**Trmo tRNA (adenine(37)-N6)-methyltransferase, Mus musculus [Q562D6]**

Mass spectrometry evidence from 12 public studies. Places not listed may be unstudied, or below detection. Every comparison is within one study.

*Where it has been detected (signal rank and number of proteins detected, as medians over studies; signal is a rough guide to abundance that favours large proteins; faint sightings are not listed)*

* CGR8 cells  rank 970 of 6000 (1 study)
* tendon  rank 660 of 2300 (1 study)
* activated CD4+ T cells  rank 2800 of 4400 (1 study)
* CD8+ T cells  rank 3900 of 6800 (1 study)
* IMG microglial cells  rank 4600 of 8100 (1 study)
* embryonic stem cells  rank 4200 of 6100 (2 studies, 3400 to 5000)
* mast cells  rank 4600 of 6600 (1 study)

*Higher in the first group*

* activated vs naive, in primary B cells from mouse lymph nodes: quantified only in Activated control (n=3)
* LPS and IL-4 (24 h) vs naive, in CD19+ B cells sorted from lymph nodes of adult C57BL/6 mice: quantified only in LPS + IL-4 (n=3)
* Compound 27 Elovl1 inhibitor (5 days) vs vehicle, in cytoplasmic fraction of bone marrow cells from INR leukemic mice co-cultured with bone marrow endothelial cells: 1.5× (n=3)
* CD3/CD28 stimulation for 48 h vs not stimulated, Foxk1 knockout, in CD8+ T cells from wild-type mice: quantified only in KO 48 h (n=4)
* LPS (24 h) vs untreated, in wild type cells, in immortalized adult-derived mouse microglial (IMG) cells: 1.6× (n=3)

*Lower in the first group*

* rapamycin vs no rapamycin, both with anti-IgM + anti-CD40 + IL-4, in primary B cells from mouse lymph nodes, activated in culture: quantified only in IgM+CD40+IL-4 (n=3)
* TLR9 ligand added vs none, in Rock1 knockout B cells stimulated with anti-IgM and anti-CD40, in splenic CD23+ B cells from mice, purified and stimulated in vitro: 1.5× (n=4)